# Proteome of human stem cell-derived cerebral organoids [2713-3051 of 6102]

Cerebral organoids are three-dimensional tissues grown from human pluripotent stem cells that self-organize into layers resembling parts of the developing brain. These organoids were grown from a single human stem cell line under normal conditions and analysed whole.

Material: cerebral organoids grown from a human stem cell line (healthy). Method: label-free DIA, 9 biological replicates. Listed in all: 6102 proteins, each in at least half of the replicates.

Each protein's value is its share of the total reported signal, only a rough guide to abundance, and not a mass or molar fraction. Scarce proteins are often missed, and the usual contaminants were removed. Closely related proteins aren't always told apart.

gene name	amount (ppm)	detected in
SDC3	19	9/9
PPP1R12C	19	9/9
WDFY1	19	9/9
WNK1	19	9/9
SDR39U1	19	9/9
FNBP4	19	9/9
PPP1R2	19	9/9
LEO1	19	9/9
ELP1	19	9/9
DNM3	19	8/9
WRAP53	19	9/9
ATP2A2	19	9/9
TMF1	19	9/9
NTPCR	19	9/9
CSTF2T	19	9/9
GTF3C1	19	9/9
SYNRG	19	9/9
USP15	19	9/9
NEMF	19	9/9
PHAX	19	9/9
RRM2B	19	9/9
RPL24	19	9/9
SYNGR1	19	9/9
LACTB	19	9/9
DYNLL1	19	9/9
LTBP3	18	9/9
ITIH5	18	9/9
B4GAT1	18	9/9
LCMT1	18	9/9
DHPS	18	9/9
OSGEP	18	9/9
CDH6	18	9/9
ZFY/ZFX	18	9/9
EOGT	18	9/9
QRSL1	18	9/9
PRAF2	18	9/9
MRPL13	18	9/9
BTBD8	18	9/9
KIF5A	18	9/9
BCL7A	18	9/9
RAB23	18	9/9
MYOM2	18	7/9
ACTR3B	18	9/9
SACM1L	18	9/9
WDR47	18	9/9
RALBP1	18	9/9
KIF3C/KIF3B	18	8/9
COASY	18	9/9
EIF3K	18	9/9
EIF4G3	18	9/9
MEGF10	18	9/9
CC2D1A	18	9/9
NUDT11	18	9/9
GATD1	18	9/9
MRPL3	18	9/9
CORO7	18	9/9
COL6A3	18	9/9
ACBD6	18	9/9
NUP85	18	9/9
COL15A1	18	9/9
FIS1	18	9/9
ARHGAP35	18	9/9
DNAJA3	18	9/9
SSH1	18	9/9
SEMA4B	18	9/9
TCAF1	18	9/9
RANBP2	18	9/9
PGAP4	18	9/9
IRF3	18	9/9
NCBP3	18	9/9
SURF4	18	8/9
TWF1	18	9/9
UBAP1	18	9/9
TES	18	9/9
USO1	18	9/9
PHRF1	18	9/9
ZER1	18	9/9
PPM1H	18	9/9
BAG6	18	9/9
AAK1	18	9/9
DBR1	18	9/9
AASDHPPT	18	9/9
CNTNAP2	18	9/9
EP300	18	9/9
ATG16L1	18	9/9
ENOSF1	18	9/9
MTUS2	18	9/9
SLC12A2	18	9/9
NECTIN2	18	9/9
PHF23	18	9/9
SF3B5	18	9/9
MRPL11	18	9/9
TSC22D3	18	9/9
NMNAT1	18	9/9
CAMK2B	18	9/9
EMILIN2	18	9/9
KGD4	18	9/9
EMD	18	9/9
PRKCB	18	9/9
NUDT12	18	9/9
ERO1B	18	9/9
JPT1	18	9/9
POLR2I	18	9/9
PSME3IP1	18	9/9
HIF1AN	18	9/9
DERPC	18	9/9
THUMPD1	18	9/9
ASL	18	9/9
PRP4K	18	9/9
TBL1X/TBL1XR1	18	9/9
PABPC4L/PABPC4	18	9/9
SCN4A/SCN2A/SCN3A	18	9/9
MASP1	18	9/9
DNAJB4	18	9/9
PYCR2	18	9/9
IKBKG	17	9/9
NIPBL	17	9/9
PPHLN1	17	9/9
RP2	17	9/9
AP1S2	17	9/9
ALX4	17	8/9
PPP2R2D	17	9/9
NPTN	17	9/9
EEF1E1	17	9/9
MIOS	17	9/9
CTNNBL1	17	9/9
DSP	17	9/9
FBXO3	17	9/9
SLC32A1	17	6/9
ATP2B1	17	9/9
FAM136A	17	9/9
AKAP13	17	9/9
CPNE2	17	9/9
COL21A1	17	9/9
PCOLCE	17	9/9
RBFOX2/RBFOX1	17	9/9
SUPT5H	17	9/9
SUMF1	17	9/9
MMP14	17	9/9
MRPL2	17	9/9
CA5B	17	9/9
PXN	17	9/9
NUP43	17	9/9
BSDC1	17	9/9
IFIT3	17	9/9
NEDD4L	17	9/9
SYNGR3	17	9/9
DYRK1A	17	9/9
SEC24C	17	9/9
SSBP3	17	9/9
CPSF2	17	9/9
FGF1	17	9/9
SRA1	17	9/9
SCARF2	17	9/9
GPC6	17	9/9
ROBO1	17	9/9
TUB	17	9/9
TOP2A/TOP2B	17	9/9
UAP1L1	17	9/9
GRK2	17	9/9
ROCK2	17	9/9
IQSEC1	17	9/9
NRBP1	17	9/9
C2CD5	17	9/9
MCAM	17	9/9
UNC119B	17	9/9
MRPL54	17	7/9
RPL19	17	9/9
SLIT3	17	9/9
PRDM1	17	8/9
CNN2	17	9/9
BTF3	17	9/9
LARP1B/LARP1	17	9/9
AKR1D1	17	7/9
RPUSD2	17	9/9
MRPL50	17	9/9
DOHH	17	9/9
ERLIN2	17	9/9
CNOT2	17	9/9
ZNF609	17	9/9
DTX3	17	9/9
CRIP1	17	9/9
RMND5A	17	5/9
ARHGEF12	17	9/9
NDNF	17	9/9
FKBP7	17	9/9
PRKACB	17	9/9
RBX1	17	9/9
ACTN2	17	6/9
CROCC2	17	8/9
RPA2	17	9/9
NHS	17	9/9
MACF1	17	9/9
EVL	17	9/9
TBP/TBPL2	17	6/9
FYN	17	9/9
IFT74	16	9/9
CCDC92	16	9/9
COMMD9	16	9/9
FAM8A1	16	5/9
CLN5	16	9/9
TRAFD1	16	9/9
PRELP	16	9/9
COL16A1	16	9/9
PAWR	16	9/9
SPTBN2	16	9/9
SERPINB7	16	8/9
PRPF31	16	9/9
MYOC	16	8/9
NUP153	16	9/9
SH3GL2	16	9/9
TCF20	16	9/9
ZCCHC8	16	9/9
FAM184B	16	9/9
C1orf226	16	8/9
PSMB8	16	9/9
CUL2	16	9/9
SMAD4	16	9/9
DHX30	16	9/9
RAI1	16	9/9
MINPP1	16	9/9
NRAS/HRAS	16	9/9
RYBP	16	9/9
PCSK1N	16	9/9
BAG5	16	9/9
CHERP	16	9/9
SLC7A5	16	9/9
EPN2	16	9/9
ZNF598	16	9/9
MVK	16	9/9
RALGAPB	16	9/9
CA14	16	9/9
PPFIA2	16	9/9
NTRK2	16	9/9
PLEKHA5	16	9/9
TARS3	16	9/9
IFT25	16	9/9
ZMYND8	16	9/9
CFI	16	9/9
RPS24	16	9/9
RCAN1	16	9/9
KLHL14	16	8/9
RTF1	16	9/9
MBLAC1	16	9/9
SZRD1	16	9/9
RPIA	16	9/9
FLOT2	16	9/9
CKAP5	16	9/9
POLR2C	16	9/9
PTPRD	16	9/9
BRD2	16	9/9
ATP6V1C1	16	9/9
PALD1	16	9/9
HIRIP3	16	9/9
WDR45B	16	9/9
WIPI2	16	9/9
PTEN	16	9/9
TJP2	16	8/9
RABGGTA	16	9/9
ICAM5	16	9/9
SYNE2	16	8/9
LARP4B	16	9/9
ADH1B/ADH1C	16	8/9
STX1B	16	9/9
RAPH1	16	9/9
FBLN2	16	9/9
IPO7	16	9/9
ELAVL2	16	9/9
CUL4B	16	9/9
LYAR	16	9/9
NUMBL	16	9/9
ATP1B3	16	9/9
ATN1	16	9/9
SPATA20	16	9/9
PMM2	16	9/9
CBFB	16	9/9
RBM27	16	9/9
ATOX1	16	9/9
MYO1C	16	9/9
ADHFE1	15	9/9
ATG3	15	9/9
GABPA	15	9/9
SLIT1	15	9/9
TLE3	15	9/9
GLRX	15	9/9
SRGAP2	15	9/9
WDR17	15	9/9
ARRB1	15	9/9
LDB1	15	9/9
ZFAND3	15	9/9
NFU1	15	9/9
RNF126	15	9/9
F11R	15	9/9
RBM12B	15	9/9
CNTNAP5	15	9/9
TRMT11	15	9/9
NUP205	15	9/9
TNPO1	15	9/9
EXT1	15	9/9
TRRAP	15	7/9
MSH2	15	9/9
VPS45	15	9/9
TCEAL2	15	9/9
SMPD1	15	9/9
RPRD2	15	9/9
ICAM1	15	9/9
ERI3	15	9/9
ARIH1	15	9/9
CLPX	15	9/9
PCDH1	15	9/9
GSK3B	15	9/9
ZC3H6	15	8/9
RANBP9	15	9/9
CDK11B	15	9/9
EIF4ENIF1	15	9/9
KIAA1217	15	9/9
ALDH18A1	15	9/9
GM2A	15	9/9
ARF5	15	9/9
BAD	15	9/9
PEX5	15	9/9
MOCS2	15	9/9
NHLRC2	15	9/9
LIG3	15	9/9
CSTF3	15	9/9
SLC39A10	15	9/9
SFXN1	15	9/9
SFSWAP	15	9/9
TRMT1	15	9/9
SRP68	15	9/9
UBL4A	15	9/9
CLASP2	15	9/9
TTYH1	15	9/9
STC2	15	9/9
SSBP2	15	9/9
BIRC3/BIRC2	15	9/9
ARHGAP12	15	9/9
NFYB	15	9/9
TFE3	15	9/9